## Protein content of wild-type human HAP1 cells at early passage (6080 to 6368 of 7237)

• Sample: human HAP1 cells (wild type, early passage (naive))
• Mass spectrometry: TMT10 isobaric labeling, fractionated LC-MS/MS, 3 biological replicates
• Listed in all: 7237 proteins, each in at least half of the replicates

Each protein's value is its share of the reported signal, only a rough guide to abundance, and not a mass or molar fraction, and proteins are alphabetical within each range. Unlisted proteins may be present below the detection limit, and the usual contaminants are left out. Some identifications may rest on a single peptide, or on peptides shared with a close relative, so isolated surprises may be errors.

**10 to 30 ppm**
• A0A0A6YY97, Protein GPR75-ASB3
• ABAT, 4-aminobutyrate aminotransferase, mitochondrial
• ACP6, Lysophosphatidic acid phosphatase type 6
• ACTL8, Actin-like protein 8
• ADGRA3, Adhesion G protein-coupled receptor A3
• AFTPH, Aftiphilin
• AGAP1, Arf-GAP with GTPase, ANK repeat and PH domain-containing protein 1
• AKAP11, A-kinase anchor protein 11
• ALS2, Alsin
• AMD1, S-adenosylmethionine decarboxylase proenzyme
• ANGEL1, Protein angel homolog 1
• ANKRD26, Ankyrin repeat domain-containing protein 26
• ANKRD46, Ankyrin repeat domain-containing protein 46
• AP3B2, AP-3 complex subunit beta-2
• AP4M1, AP-4 complex subunit mu-1
• AP5M1, AP-5 complex subunit mu-1
• APBA1, Amyloid-beta A4 precursor protein-binding family A member 1
• ARHGEF28, Rho guanine nucleotide exchange factor 28
• ARL15, ADP-ribosylation factor-like protein 15
• ARL2BP, ADP-ribosylation factor-like protein 2-binding protein
• ARMC5, Armadillo repeat-containing protein 5
• ASAP3, Arf-GAP with SH3 domain, ANK repeat and PH domain-containing protein 3
• ATF1, Cyclic AMP-dependent transcription factor ATF-1
• ATG13, Autophagy-related protein 13
• ATP10D, Phospholipid-transporting ATPase VD
• ATP11B, Phospholipid-transporting ATPase IF
• BBS4, BBSome complex member BBS4
• BCAS3, Breast carcinoma-amplified sequence 3
• BCHE, Cholinesterase
• BCL9, B-cell CLL/lymphoma 9 protein
• BRI3BP, BRI3-binding protein
• C17ORF62, Essential for reactive oxygen species protein
• C1orf174, UPF0688 protein C1orf174
• C2CD4C, C2 calcium-dependent domain-containing protein 4C
• C6orf89, Bombesin receptor-activated protein C6orf89
• C7ORF57, Chromosome 7 open reading frame 57
• CAAP1, Caspase activity and apoptosis inhibitor 1
• CACNB3, Voltage-dependent L-type calcium channel subunit beta-3
• CASP9, Caspase
• CCK, Cholecystokinin
• CD151, Tetraspanin
• CDC34, Ubiquitin-conjugating enzyme E2 R1
• CEP164, Centrosomal protein of 164 kDa
• CHCHD10, Coiled-coil-helix-coiled-coil-helix domain-containing protein 10, mitochondrial
• CHPF2, Chondroitin sulfate glucuronyltransferase
• CHRAC1, Chromatin accessibility complex protein 1
• CLCN5, H(+)/Cl(-) exchange transporter 5
• COA6, Cytochrome c oxidase assembly factor 6 homolog
• COL2A1, Collagen alpha-1(II) chain
• COMMD5, COMM domain-containing protein 5
• COQ4, Ubiquinone biosynthesis protein COQ4 homolog, mitochondrial
• CRAMP1, Protein cramped-like
• CRYL1, Lambda-crystallin homolog
• CSPP1, Centrosome and spindle pole-associated protein 1
• CTAG2, Cancer/testis antigen 2
• CYB561, Cytochrome b561
• DCAF12, DDB1- and CUL4-associated factor 12
• DCAF15, DDB1- and CUL4-associated factor 15
• DDRGK1, DDRGK domain-containing protein 1
• DDX4, Probable ATP-dependent RNA helicase DDX4
• DGKZ, Diacylglycerol kinase zeta
• DHDDS, Dehydrodolichyl diphosphate synthase complex subunit DHDDS
• DIABLO, Diablo homolog, mitochondrial
• DIRAS1, GTP-binding protein Di-Ras1
• DMTN, Dematin
• DNAH2, Dynein axonemal heavy chain 2
• DOP1A, Protein DOP1A
• DOT1L, Histone-lysine N-methyltransferase, H3 lysine-79 specific
• DTWD2, tRNA-uridine aminocarboxypropyltransferase 2
• EFCAB14, EF-hand calcium-binding domain-containing protein 14
• EFR3A, Protein EFR3 homolog A
• ELOVL1, Very long chain fatty acid elongase 1
• ELOVL7, Very long chain fatty acid elongase 7
• ELP6, Elongator complex protein 6
• EPHB3, Ephrin type-B receptor 3
• EPOP, Elongin BC and Polycomb repressive complex 2-associated protein
• ERICH1, Glutamate-rich protein 1
• ERO1B, ERO1-like protein beta
• FAM241B, Protein FAM241B
• FAM98C, Protein FAM98C
• FANCG, Fanconi anemia group G protein
• FBXL19, F-box/LRR-repeat protein 19
• FBXO2, F-box only protein 2
• FBXO21, F-box only protein 21
• FBXO4, F-box only protein 4
• FEM1A, Protein fem-1 homolog A
• FGF13, Fibroblast growth factor 13
• FLCN, Folliculin
• FOXC1, Forkhead box protein C1
• FOXJ3, Forkhead box protein J3
• FTSJ1, tRNA (cytidine(32)/guanosine(34)-2'-O)-methyltransferase
• G6PC3, Glucose-6-phosphatase 3
• GASK1B, Golgi-associated kinase 1B
• GEMIN6, Gem-associated protein 6
• GIGYF1, GRB10-interacting GYF protein 1
• GORAB, RAB6-interacting golgin
• GPC6, Glypican-6
• GREB1L, GREB1-like protein
• HAUS2, HAUS augmin-like complex subunit 2
• HEG1, Protein HEG homolog 1
• HELB, DNA helicase B
• HOXB4, Homeobox protein Hox-B4
• HSP90AA4P, Putative heat shock protein HSP 90-alpha A4
• IFRD1, Interferon-related developmental regulator 1
• IFT25, Intraflagellar transport protein 25 homolog
• IFT57, Intraflagellar transport protein 57 homolog
• IFT70A, Intraflagellar transport protein 70A
• IL17RA, Interleukin-17 receptor A
• IMPA2, Inositol monophosphatase 2
• INAFM2, Putative transmembrane protein INAFM2
• IPP, Actin-binding protein IPP
• IRAK4, Interleukin-1 receptor-associated kinase 4
• ITGA7, Integrin alpha-7
• ITGA9, Integrin alpha-9
• ITM2C, Integral membrane protein 2C
• ITPKA, Inositol-trisphosphate 3-kinase A
• JAM2, Junctional adhesion molecule B
• JMJD1C, Probable JmjC domain-containing histone demethylation protein 2C
• JRK, Jerky protein homolog
• JUNB, Transcription factor JunB
• KANSL2, KAT8 regulatory NSL complex subunit 2
• KBTBD8, Kelch repeat and BTB domain-containing protein 8
• KCMF1, E3 ubiquitin-protein ligase KCMF1
• KDSR, 3-ketodihydrosphingosine reductase
• KLHL11, Kelch-like protein 11
• KLHL18, Kelch-like protein 18
• KMT5A, N-lysine methyltransferase KMT5A
• LIMD1, LIM domain-containing protein 1
• LIMD2, LIM domain-containing protein 2
• LIX1L, LIX1-like protein
• LONRF2, LON peptidase N-terminal domain and RING finger protein 2
• LPIN1, Phosphatidate phosphatase LPIN1
• LRCH4, Leucine-rich repeat and calponin homology domain-containing protein 4
• LRRCC1, Leucine-rich repeat and coiled-coil domain-containing protein 1
• MAST2, Microtubule-associated serine/threonine-protein kinase 2
• MCF2L, Guanine nucleotide exchange factor DBS
• MED31, Mediator of RNA polymerase II transcription subunit 31
• MET, Hepatocyte growth factor receptor
• METTL17, Ribosome assembly protein METTL17, mitochondrial
• METTL21A, Protein N-lysine methyltransferase METTL21A
• METTL25, Probable methyltransferase-like protein 25
• METTL2B, tRNA N(3)-cytidine methyltransferase METTL2B
• METTL7A, Methyltransferase-like protein 7A
• MGAT1, Alpha-1,3-mannosyl-glycoprotein 2-beta-N-acetylglucosaminyltransferase
• MOB3B, MOB kinase activator 3B
• MRPL34, 39S ribosomal protein L34, mitochondrial
• MRPL35, Large ribosomal subunit protein bL35m
• MRPS14, Small ribosomal subunit protein uS14m
• MSANTD2, Myb/SANT-like DNA-binding domain-containing protein 2
• MSI2, RNA-binding protein Musashi homolog 2
• MTBP, Mdm2-binding protein
• MYADM, Myeloid-associated differentiation marker
• NAA20, N-acetyltransferase 5 (ARD1 homolog, S. cerevisiae), isoform CRA_a
• NAV2, Neuron navigator 2
• NBEA, Neurobeachin
• NCEH1, Neutral cholesterol ester hydrolase 1
• NCOA1, Nuclear receptor coactivator 1
• NCS1, Neuronal calcium sensor 1
• NEK2, Serine/threonine-protein kinase Nek2
• NOTCH1, Neurogenic locus notch homolog protein 1
• NPC1, Niemann-Pick C1 protein
• NUP62, Nuclear pore glycoprotein p62
• NYNRIN, Protein NYNRIN
• OGFOD3, 2-oxoglutarate and iron-dependent oxygenase domain-containing protein 3
• OIP5, Protein yippee-like
• PALM3, Paralemmin-3
• PBX3, Pre-B-cell leukemia transcription factor 3
• PCGF3, Polycomb group RING finger protein 3
• PDRG1, p53 and DNA damage-regulated protein 1
• PGS1, CDP-diacylglycerol--glycerol-3-phosphate 3-phosphatidyltransferase, mitochondrial
• PIGO, GPI ethanolamine phosphate transferase 3, catalytic subunit
• PIK3CB, Phosphatidylinositol 4,5-bisphosphate 3-kinase catalytic subunit beta isoform
• PIK3R3, Phosphatidylinositol 3-kinase regulatory subunit gamma
• PIP4P1, Type 1 phosphatidylinositol 4,5-bisphosphate 4-phosphatase
• PITX1, Pituitary homeobox 1
• PLEKHG4, Puratrophin-1
• PLEKHG4B, Pleckstrin homology domain-containing family G member 4B
• PLEKHJ1, Pleckstrin homology domain-containing family J member 1
• PLPP1, Phospholipid phosphatase 1
• PLXDC2, Plexin domain-containing protein 2
• POLL, DNA polymerase lambda
• POMK, Protein O-mannose kinase
• POP4, Ribonuclease P protein subunit p29
• PPP2R2D, Serine/threonine-protein phosphatase 2A 55 kDa regulatory subunit B delta isoform
• PPP2R3C, Serine/threonine-protein phosphatase 2A regulatory subunit B'' subunit gamma
• PRDM15, PR domain zinc finger protein 15
• PRNP, Major prion protein
• PRPF40B, PRP40 pre-mRNA processing factor 40 homolog B (Yeast), isoform CRA_a
• PSEN1, Presenilin-1
• PTPRA, Receptor-type tyrosine-protein phosphatase alpha
• PUS7L, Pseudouridylate synthase PUS7L
• PXMP4, Peroxisomal membrane protein 4
• PXN, Paxillin
• RAB11FIP2, Rab11 family-interacting protein 2
• RAB33B, Ras-related protein Rab-33B
• RAD51C, DNA repair protein RAD51 homolog 3
• RASSF7, Ras association domain-containing protein 7
• RBL2, Retinoblastoma-like protein 2
• RENBP, N-acylglucosamine 2-epimerase
• RGS19, Regulator of G-protein signaling 19
• RIC8B, Synembryn-B
• RILPL2, RILP-like protein 2
• RNF13, E3 ubiquitin-protein ligase RNF13
• RNF138, E3 ubiquitin-protein ligase RNF138
• RRAGC, Ras-related GTP-binding protein C
• RRAGD, Ras-related GTP-binding protein D
• RSPRY1, RING finger and SPRY domain-containing protein 1
• SARAF, Store-operated calcium entry-associated regulatory factor
• SCAP, Sterol regulatory element-binding protein cleavage-activating protein
• SDHAF4, Succinate dehydrogenase assembly factor 4, mitochondrial
• SEC22A, Vesicle-trafficking protein SEC22a
• SECISBP2L, Selenocysteine insertion sequence-binding protein 2-like
• SESN2, Sestrin-2
• SHKBP1, SH3KBP1-binding protein 1
• SHPRH, E3 ubiquitin-protein ligase SHPRH
• SIGLEC16, Sialic acid-binding Ig-like lectin 16
• SIK2, Serine/threonine-protein kinase SIK2
• SIPA1, Signal-induced proliferation-associated protein 1
• SLC12A7, Solute carrier family 12 member 7
• SLC25A44, Solute carrier family 25 member 44
• SLC35A2, UDP-galactose translocator
• SLC35A3, UDP-N-acetylglucosamine transporter
• SLC38A10, Solute carrier family 38 member 10
• SLC7A6, Y+L amino acid transporter 2
• SNX13, Sorting nexin 13, isoform CRA_g
• SOX13, Transcription factor SOX-13
• SP110, SP110 nuclear body protein, isoform CRA_b
• SPINT1, Kunitz-type protease inhibitor 1
• SRD5A3, Polyprenal reductase
• SREK1IP1, Protein SREK1IP1
• SRXN1, Sulfiredoxin-1
• SSFA2, Sperm-specific antigen 2
• STBD1, Starch-binding domain-containing protein 1
• STIM2, Stromal interaction molecule 2
• SURF2, Surfeit locus protein 2
• SYN2, Synapsin-2
• TBCK, TBC domain-containing protein kinase-like protein
• TFDP1, Transcription factor Dp-1
• TIMP1, Metalloproteinase inhibitor 1
• TMEM161B, Transmembrane protein 161B
• TMEM168, Transmembrane protein 168
• TMEM237, Transmembrane protein 237
• TMEM39A, Transmembrane protein 39A
• TNFAIP8L3, Tumor necrosis factor alpha-induced protein 8-like protein 3
• TOM1, Target of Myb1 membrane trafficking protein
• TOP1MT, DNA topoisomerase I, mitochondrial
• TRAM2, Translocating chain-associated membrane protein 2
• TRERF1, Breast cancer anti-estrogen resistance 2
• TRNAU1AP, tRNA selenocysteine 1-associated protein 1
• TSPYL4, Testis-specific Y-encoded-like protein 4
• TTC13, Tetratricopeptide repeat protein 13
• TUBE1, Tubulin epsilon chain
• TULP3, Tubby-like protein
• UBE2D1, Ubiquitin-conjugating enzyme E2 D1
• UBTD1, Ubiquitin domain-containing protein 1
• UBTD2, Ubiquitin domain-containing protein 2
• ULK1, Serine/threonine-protein kinase ULK1
• UNC93B1, Protein unc-93 homolog B1
• USE1, Vesicle transport protein USE1
• USF2, Upstream stimulatory factor 2
• USP30, Ubiquitin carboxyl-terminal hydrolase 30
• USP37, Ubiquitin carboxyl-terminal hydrolase 37
• USP40, Ubiquitin carboxyl-terminal hydrolase 40
• USP54, Ubiquitin carboxyl-terminal hydrolase 54
• VLDLR, Very low-density lipoprotein receptor
• VTI1A, Vesicle transport through interaction with t-SNAREs homolog 1A
• WDR35, WD repeat-containing protein 35
• YPEL5, Protein yippee-like 5
• ZFAND6, AN1-type zinc finger protein 6
• ZFP64, Zinc finger protein 64
• ZFYVE27, Protrudin
• ZNF131, Zinc finger protein 131
• ZNF22, Zinc finger protein 22
• ZNF589, Zinc finger protein 589
• ZNF670, Zinc finger protein 670
• ZNF844, Zinc finger protein 844
• ZSCAN21, Putative uncharacterized protein DKFZp686H10254

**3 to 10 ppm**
• ADCY9, Adenylate cyclase type 9
• ARHGAP32, Rho GTPase-activating protein 32
• HIGD2A, HIG1 domain family member 2A, mitochondrial
• KDM4C, Lysine-specific demethylase 4C
• LOXHD1, Lipoxygenase homology domain-containing protein 1
• LXN, Latexin
• ORMDL2, ORM1-like protein 2
• PPP1R14B, Protein phosphatase 1 regulatory subunit 14B
• RLIM, E3 ubiquitin-protein ligase RLIM
• SYT1, Synaptotagmin-1
• YBX2, Y-box-binding protein 2
• ZFYVE26, Zinc finger FYVE domain-containing protein 26